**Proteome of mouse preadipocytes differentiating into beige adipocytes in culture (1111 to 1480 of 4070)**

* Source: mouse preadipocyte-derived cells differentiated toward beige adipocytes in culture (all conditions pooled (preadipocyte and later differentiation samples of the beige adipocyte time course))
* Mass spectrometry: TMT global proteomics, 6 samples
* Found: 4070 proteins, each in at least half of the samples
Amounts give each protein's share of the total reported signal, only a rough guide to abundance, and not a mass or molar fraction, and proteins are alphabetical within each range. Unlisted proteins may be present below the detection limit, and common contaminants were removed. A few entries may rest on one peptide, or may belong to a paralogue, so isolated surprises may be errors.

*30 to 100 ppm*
Gene	Description
3000002C10Rik	glyceraldehyde-3-phosphate dehydrogenase (phosphorylating)
Aak1	AP2-associated protein kinase 1
Aars2	Alanine--tRNA ligase, mitochondrial
Aatf	Protein AATF
Abhd12	Lysophosphatidylserine lipase ABHD12
Abhd5	1-acylglycerol-3-phosphate O-acyltransferase ABHD5
Abt1	Activator of basal transcription 1
Acaca	Acetyl-CoA carboxylase 1
Acacb	Acetyl-CoA carboxylase 2
Acads	Short-chain specific acyl-CoA dehydrogenase, mitochondrial
Acin1	Apoptotic chromatin condensation inducer in the nucleus
Acly	ATP-citrate synthase
Acp6	Lysophosphatidic acid phosphatase type 6
Acyp2	Acylphosphatase-2
Adrm1	Proteasomal ubiquitin receptor ADRM1
Adsl	Adenylosuccinate lyase
Aftph	Aftiphilin
Agk	Acylglycerol kinase, mitochondrial
Ak1	Adenylate kinase isoenzyme 1
Akap1	A-kinase anchor protein 1, mitochondrial
Akr1b8	Aldose reductase-related protein 2
Aldh3b2	Aldehyde dehydrogenase family 3 member B2
Amdhd2	N-acetylglucosamine-6-phosphate deacetylase
Anln	Anillin
Ap1ar	AP1AR
Ap2a1	AP-2 complex subunit alpha-1
Api5	Apoptosis inhibitor 5
Arcn1	Coatomer subunit delta
Arfgap3	ADP-ribosylation factor GTPase-activating protein 3
Arfip1	Arfaptin-1
Arhgef1	Rho guanine nucleotide exchange factor 1
Arhgef7	Rho guanine nucleotide exchange factor 7
Arid1a	AT-rich interaction domain 1A
Arid2	AT-rich interactive domain-containing protein 2
Arpin	Arpin
Aspscr1	Tether containing UBX domain for GLUT4
Atad2	ATPase family AAA domain-containing protein 2
Atl3	Atlastin-3
Atp2a2	Sarcoplasmic/endoplasmic reticulum calcium ATPase 2
Atraid	All-trans retinoic acid-induced differentiation factor
Bpnt2	Golgi-resident adenosine 3',5'-bisphosphate 3'-phosphatase
Brd4	Bromodomain-containing protein 4
C1qbp	Complement component 1 Q subcomponent-binding protein, mitochondrial
Calcoco1	Calcium-binding and coiled-coil domain-containing protein 1
Capza2	F-actin-capping protein subunit alpha-2
Cavin3	Caveolae-associated protein 3
Cct8	T-complex protein 1 subunit theta
Cdc27	Cell division cycle protein 27 homolog
Cdh2	Cadherin-2
Cdk11b	Cyclin-dependent kinase 11B
Cdk4	Cyclin-dependent kinase 4
Cdkn2a	Tumor suppressor ARF
Cfap36	Cilia- and flagella-associated protein 36
Chmp2b	Charged multivesicular body protein 2b
Chtop	Chromatin target of PRMT1 protein
Ciao1	Probable cytosolic iron-sulfur protein assembly protein CIAO1
Cmbl	Carboxymethylenebutenolidase homolog
Cmpk1	UMP-CMP kinase
Cnot2	CCR4-NOT transcription complex subunit 2
Coa3	Cytochrome c oxidase assembly factor 3 homolog, mitochondrial
Coa6	Cytochrome c oxidase assembly factor 6 homolog
Col1a1	Collagen alpha-1(I) chain
Comt	Catechol O-methyltransferase
Cotl1	Coactosin-like protein
Cpsf2	Cleavage and polyadenylation specificity factor subunit 2
Cpsf6	Cleavage and polyadenylation specificity factor subunit 6
Crat	Carnitine O-acetyltransferase
Crebbp	Histone lysine acetyltransferase CREBBP
Creld1	Protein disulfide isomerase Creld1
Cript	Cysteine-rich PDZ-binding protein
Crtc2	CREB-regulated transcription coactivator 2
Cryz	Quinone oxidoreductase
Csnk2a1	Casein kinase II subunit alpha
Ctnnbl1	Beta-catenin-like protein 1
Cux1	Protein CASP
Cwc22	Pre-mRNA-splicing factor CWC22 homolog
Cycs	Cytochrome c, somatic
Dars1	Aspartate--tRNA ligase, cytoplasmic
Dbr1	Lariat debranching enzyme
Dchs2	Dachsous cadherin related 2
Ddx39a	ATP-dependent RNA helicase DDX39A
Dffa	DNA fragmentation factor subunit alpha
Dlst	Dihydrolipoyllysine-residue succinyltransferase component of 2-oxoglutarate dehydrogenase complex, mitochondrial
Dnajb1	DnaJ homolog subfamily B member 1
Dnajb6	DnaJ homolog subfamily B member 6
Dnajc8	DnaJ homolog subfamily C member 8
Dock1	Dedicator of cytokinesis protein 1
Dst	Dystonin
Ecm1	Extracellular matrix protein 1
Edc3	Enhancer of mRNA-decapping protein 3
Egln1	Egl nine homolog 1
Ehmt1	Histone-lysine N-methyltransferase EHMT1
Eif2ak2	Interferon-induced, double-stranded RNA-activated protein kinase
Eif2s2	Eukaryotic translation initiation factor 2 subunit 2
Elavl1	ELAV-like protein 1
Endog	Endonuclease G, mitochondrial
Eno2	Gamma-enolase
Ep400	E1A-binding protein p400
Ercc6l	DNA excision repair protein ERCC-6-like
Esyt1	Extended synaptotagmin-1
Exoc8	Exocyst complex component 8
Exosc1	Exosome complex component CSL4
Exosc10	Exosome complex component 10
Farp2	FERM, RhoGEF and pleckstrin domain protein 2
Fbl	rRNA 2'-O-methyltransferase fibrillarin
Fdx2	Ferredoxin-2, mitochondrial
Fkbp8	Peptidyl-prolyl cis-trans isomerase FKBP8
Foxk2	Forkhead box protein K2
Fscn1	Fascin
Galk1	Galactokinase
Gapvd1	GTPase-activating protein and VPS9 domain-containing protein 1
Gart	Trifunctional purine biosynthetic protein adenosine-3
Gatad2a	Transcriptional repressor p66 alpha
Gbp3	Guanylate-binding protein 3
Gbp7	Guanylate-binding protein 7
Gfer	FAD-linked sulfhydryl oxidase ALR
Glipr2	Golgi-associated plant pathogenesis-related protein 1
Glrx	Glutaredoxin-1
Gm21992	RNA-binding protein 14
Gm6793	Heterogeneous nuclear ribonucleoprotein A3
Gmpr2	GMP reductase 2
Gmps	GMP synthase [glutamine-hydrolyzing]
Gpt	Alanine aminotransferase 1
Gpx7	Glutathione peroxidase 7
Grb2	Growth factor receptor-bound protein 2
Gsk3b	Glycogen synthase kinase-3 beta
Gstz1	Maleylacetoacetate isomerase
Gtse1	G2 and S phase-expressed protein 1
Guk1	Guanylate kinase
Gvin1	Interferon-induced very large GTPase 1
H2ac4	Histone H2A type 1-B
Hars1	Histidine--tRNA ligase, cytoplasmic
Hbs1l	HBS1-like protein
Hebp1	Heme-binding protein 1
Hgs	Hepatocyte growth factor-regulated tyrosine kinase substrate
Hmgb1	High mobility group protein B1
Hmox1	Heme oxygenase 1
Hnrnpul1	Heterogeneous nuclear ribonucleoprotein U-like protein 1
Hp1bp3	Heterochromatin protein 1-binding protein 3
Hsph1	Heat shock protein 105 kDa
Htatsf1	17S U2 SnRNP complex component HTATSF1
Idh3g	Isocitrate dehydrogenase [NAD] subunit gamma 1, mitochondrial
Ifit3b	Interferon-induced protein with tetratricopeptide repeats 3B
Ik	Protein Red
Ikbip	Inhibitor of nuclear factor kappa-B kinase-interacting protein
Imp4	U3 small nucleolar ribonucleoprotein protein IMP4
Impa1	Inositol monophosphatase 1
Impdh2	Inosine-5'-monophosphate dehydrogenase 2
Inppl1	Phosphatidylinositol 3,4,5-trisphosphate 5-phosphatase 2
Ipo7	Importin-7
Itga5	Integrin alpha-5
Itga6	Integrin alpha-6
Jmjd1c	Probable JmjC domain-containing histone demethylation protein 2C
Kansl3	KAT8 regulatory NSL complex subunit 3
Kif1b	Kinesin-like protein KIF1B
Kif3a	Kinesin-like protein KIF3A
Kif3b	Kinesin-like protein KIF3B
Kifc1	Kinesin-like protein KIFC1
Kirrel1	Kin of IRRE-like protein 1
Klc4	Kinesin light chain 4
Kpna6	Importin subunit alpha-7
Lamb1	Laminin subunit beta-1
Lamb2	Laminin subunit beta-2
Lamtor5	Ragulator complex protein LAMTOR5
Larp4b	La-related protein 4B
Lemd2	LEM domain-containing protein 2
Lemd3	Inner nuclear membrane protein Man1
Lhpp	Phospholysine phosphohistidine inorganic pyrophosphate phosphatase
Limd1	LIM domain-containing protein 1
Lnpk	Endoplasmic reticulum junction formation protein lunapark
Loxl3	Lysyl oxidase homolog 3
Lsm1	U6 snRNA-associated Sm-like protein LSm1
Lsm12	Protein LSM12
Lsm7	U6 snRNA-associated Sm-like protein LSm7
Lysmd1	LysM and putative peptidoglycan-binding domain-containing protein 1
Mad1l1	Mitotic spindle assembly checkpoint protein MAD1
Maea	E3 ubiquitin-protein transferase MAEA
Man2b2	Epididymis-specific alpha-mannosidase
Map1b	Microtubule-associated protein 1B
Map7d1	MAP7 domain-containing protein 1
Mapre1	Microtubule-associated protein RP/EB family member 1
Mbnl2	Muscleblind-like protein 2
Mcm3	DNA replication licensing factor MCM3
Mcrip1	Mapk-regulated corepressor-interacting protein 1
Mcrip2	MAPK regulated corepressor interacting protein 2
Mcub	Calcium uniporter regulatory subunit MCUb, mitochondrial
Metap1	Methionine aminopeptidase 1
Mff	Mitochondrial fission factor
Mia3	Transport and Golgi organization protein 1 homolog
Mix23	Protein MIX23
mKIAA0224	RNA helicase
Mlf2	Myeloid leukemia factor 2
Mmab	Corrinoid adenosyltransferase MMAB
Mob1a	MOB kinase activator 1A
Mpst	3-mercaptopyruvate sulfurtransferase
Mre11	Double-strand break repair protein MRE11
Mrpl32	Large ribosomal subunit protein bL32m
Mrpl46	Large ribosomal subunit protein mL46
Mrpl53	Large ribosomal subunit protein mL53
Mrps21	Small ribosomal subunit protein bS21m
Mrps34	Small ribosomal subunit protein mS34
Mrtfb	Myocardin-related transcription factor B
Msra	Mitochondrial peptide methionine sulfoxide reductase
Msrb3	Peptide-methionine (R)-S-oxide reductase
Mta2	Metastasis-associated protein MTA2
Mtatp8	ATP synthase F(0) complex subunit 8
Mtdh	Protein LYRIC
Mybbp1a	Myb-binding protein 1A
Myl6b	Myosin light chain 6B
Myo5a	Unconventional myosin-Va
Nans	N-acetylneuraminate-9-phosphate synthase
Ncapd2	Condensin complex subunit 1
Ncapg	Ncapg protein
Ncoa5	Nuclear receptor coactivator 5
Ncor1	Nuclear receptor corepressor 1
Ncor2	Nuclear receptor corepressor 2
Ndufa12	NADH dehydrogenase [ubiquinone] 1 alpha subcomplex subunit 12
Ndufa4	Cytochrome c oxidase subunit NDUFA4
Ndufaf2	NADH dehydrogenase [ubiquinone] 1 alpha subcomplex assembly factor 2
Ndufaf3	NADH dehydrogenase [ubiquinone] 1 alpha subcomplex assembly factor 3
Ndufaf8	NADH dehydrogenase [ubiquinone] 1 alpha subcomplex assembly factor 8
Ndufb11	NADH dehydrogenase [ubiquinone] 1 beta subcomplex subunit 11, mitochondrial
Ndufs8	NADH dehydrogenase [ubiquinone] iron-sulfur protein 8, mitochondrial
Nectin2	Nectin-2
Nelfa	Negative elongation factor A
Nfix	Nuclear factor 1 X-type
Nfs1	Cysteine desulfurase
Nhsl2	NHS-like protein 2
Nit2	Omega-amidase NIT2
Nme1	Nucleoside diphosphate kinase A
Nmral1	NmrA-like family domain-containing protein 1
Nop10	H/ACA ribonucleoprotein complex subunit 3
Nr2c2ap	Nuclear receptor 2C2-associated protein
Nr3c1	Glucocorticoid receptor
Osgep	tRNA N6-adenosine threonylcarbamoyltransferase
Paox	Peroxisomal N(1)-acetyl-spermine/spermidine oxidase
Pccb	Propionyl-CoA carboxylase beta chain, mitochondrial
Pcf11	Pre-mRNA cleavage complex 2 protein Pcf11
Pcolce	Procollagen C-endopeptidase enhancer 1
Pdxdc1	Pyridoxal-dependent decarboxylase domain-containing protein 1
Pdxp	Chronophin
Pex5	Peroxisomal targeting signal 1 receptor
Pfdn1	Prefoldin subunit 1
Pfdn2	Prefoldin subunit 2
Pgrmc1	Membrane-associated progesterone receptor component 1
Phactr4	Phosphatase and actin regulator 4
Phax	Phosphorylated adapter RNA export protein
Phc3	Polyhomeotic-like protein 3
Phf6	PHD finger protein 6
Pi4k2a	Phosphatidylinositol 4-kinase type 2-alpha
Pitrm1	Presequence protease, mitochondrial
Pkp2	Plakophilin-2
Plcg1	1-phosphatidylinositol 4,5-bisphosphate phosphodiesterase gamma-1
Pmm1	Phosphomannomutase 1
Pmvk	Phosphomevalonate kinase
Pnisr	Arginine/serine-rich protein PNISR
Pnkp	Bifunctional polynucleotide phosphatase/kinase
Pnpt1	Polyribonucleotide nucleotidyltransferase 1, mitochondrial
Pom121	Nuclear envelope pore membrane protein POM 121
Ppfibp1	Liprin-beta-1
Ppid	Peptidyl-prolyl cis-trans isomerase D
Ppih	Peptidyl-prolyl cis-trans isomerase H
Ppm1b	Protein phosphatase 1B
Ppme1	Protein phosphatase methylesterase 1
Ppp1r11	E3 ubiquitin-protein ligase PPP1R11
Ppp1r9b	Neurabin-2
Ppp2r1a	Serine/threonine-protein phosphatase 2A 65 kDa regulatory subunit A alpha isoform
Pqbp1	Polyglutamine-binding protein 1
Prrc2b	Proline-rich coiled-coil 2B
Psmc5	26S proteasome regulatory subunit 8
Psmf1	Proteasome inhibitor PI31 subunit
Ptpn11	Tyrosine-protein phosphatase non-receptor type 11
Ptx3	Pentraxin-related protein PTX3
Purb	Transcriptional regulator protein Pur-beta
Pxk	PX domain-containing protein kinase-like protein
Q3TQI7	Splicing factor C9orf78 homolog
Q3U6N9	UPF0488 protein C8orf33 homolog
Q8BGK9	Uncharacterized protein C3orf18 homolog
Q9CWU4	UPF0690 protein C1orf52 homolog
Qars1	Glutamine--tRNA ligase
Ran	GTP-binding nuclear protein Ran
Rars1	Arginine--tRNA ligase, cytoplasmic
Rbbp4	Histone-binding protein RBBP4
Rbm25	RNA-binding protein 25
Rbm6	MKIAA4015 protein
Rbms2	RNA-binding motif, single-stranded-interacting protein 2
Rhbdd1	Rhomboid-related protein 4
Rhbdf1	Inactive rhomboid protein 1
Rhoc	Rho-related GTP-binding protein RhoC
Rida	2-iminobutanoate/2-iminopropanoate deaminase
Rnf113a2	Ring finger protein 113A2
Rpa3	Replication protein A 14 kDa subunit
Rpl21	Large ribosomal subunit protein eL21
Rpl35a	Large ribosomal subunit protein eL33
Rpl36a	Large ribosomal subunit protein eL42
Rpl5	Large ribosomal subunit protein uL18
Rprd2	Regulation of nuclear pre-mRNA domain-containing protein 2
Rps19	Small ribosomal subunit protein eS19
Rrp12	RRP12-like protein
Rtn4ip1	NAD(P)H oxidoreductase RTN4IP1, mitochondrial
Safb2	Scaffold attachment factor B2
Scaf8	SR-related and CTD-associated factor 8
Scrn2	Secernin-2
Set	Protein SET
Sf3a1	Splicing factor 3A subunit 1
Sik2	Serine/threonine-protein kinase SIK2
Sipa1	Signal-induced proliferation-associated protein 1
Slain2	SLAIN motif-containing protein 2
Slc1a5	Neutral amino acid transporter B(0)
Slc25a5	ADP/ATP translocase 2
Slc27a1	Long-chain fatty acid transport protein 1
Slk	STE20-like serine/threonine-protein kinase
Slx9	Ribosome biogenesis protein SLX9 homolog
Smarca4	SWI/SNF-related matrix-associated actin-dependent regulator of chromatin subfamily A member 4
Smarcc2	SWI/SNF complex subunit SMARCC2
Snap29	Synaptosomal-associated protein 29
Snx6	Sorting nexin-6
Sparc	SPARC
Sqstm1	Sequestosome-1
Sra1	Steroid receptor RNA activator 1
Srrt	Serrate RNA effector molecule homolog
Ssbp1	Single-stranded DNA-binding protein
Stat1	Signal transducer and activator of transcription
Steep1	STING ER exit protein
Stt3b	Dolichyl-diphosphooligosaccharide--protein glycosyltransferase subunit STT3B
Stx5	Syntaxin-5
Stx7	Syntaxin-7
Sucla2	Succinate--CoA ligase [ADP-forming] subunit beta, mitochondrial
Sugt1	Protein SGT1 homolog
Supt5h	Transcription elongation factor SPT5
Swi5	DNA repair protein SWI5 homolog
Taf10	Transcription initiation factor TFIID subunit 10
Tars2	Threonine--tRNA ligase, mitochondrial
Tdrd3	Tudor domain-containing protein 3
Tfrc	Transferrin receptor protein 1
Thbs2	Thrombospondin-2
Thoc3	THO complex subunit 3
Thop1	Thimet oligopeptidase
Tia1	Cytotoxic granule associated RNA binding protein TIA1
Timm10b	Mitochondrial import inner membrane translocase subunit Tim10 B
Timm9	Mitochondrial import inner membrane translocase subunit Tim9
Tns2	Tensin-2
Tollip	Toll-interacting protein
Tom1l2	TOM1-like protein 2
Tomm34	Mitochondrial import receptor subunit TOM34
Tomm70	Mitochondrial import receptor subunit TOM70
Tra2a	Transformer-2 protein homolog alpha
Trarg1	Trafficking regulator of GLUT4 1
Trip11	Thyroid hormone receptor interactor 11
Trir	Telomerase RNA component interacting RNase
Ubqln1	Ubiquilin-1
Uhrf1	E3 ubiquitin-protein ligase UHRF1
Upf1	Regulator of nonsense transcripts 1
Uqcrc2	Cytochrome b-c1 complex subunit 2, mitochondrial
Usp5	Ubiquitin carboxyl-terminal hydrolase 5
Usp8	Ubiquitin carboxyl-terminal hydrolase 8
Usp9x	ubiquitinyl hydrolase 1
Vcam1	Vascular cell adhesion protein 1
Vcpip1	Deubiquitinating protein VCPIP1
Vps4a	Vacuolar protein sorting-associated protein 4A
Vti1a	Vesicle transport through interaction with t-SNAREs homolog 1A
Vti1b	Vesicle transport through interaction with t-SNAREs homolog 1B
Wac	WW domain-containing adapter protein with coiled-coil
Washc2	WASH complex subunit 2
Wdr1	WD repeat-containing protein 1
Xrn2	5'-3' exoribonuclease 2
Ybx3	Y-box-binding protein 3
Zc3h11a	Zinc finger CCCH domain-containing protein 11A
Zmat2	Zinc finger matrin-type protein 2
Znrf2	E3 ubiquitin-protein ligase ZNRF2